== RHTO_06199, Ribosomal protein/NADH dehydrogenase domain-containing protein in Rhodotorula toruloides ==

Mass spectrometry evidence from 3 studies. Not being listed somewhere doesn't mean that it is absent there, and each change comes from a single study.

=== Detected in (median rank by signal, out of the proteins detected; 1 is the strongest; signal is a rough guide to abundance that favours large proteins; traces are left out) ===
  cultured cells  rank 700 of 2800 (3 studies, 430 to 740)

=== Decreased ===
  120 h stationary phase vs 48 h exponential phase, in Rhodotorula toruloides cells grown on xylose in batch bioreactors: 1.8× (n=3)
  168 h late stationary phase vs 48 h exponential phase, in Rhodotorula toruloides cells grown on xylose in batch bioreactors: 1.9× (n=3)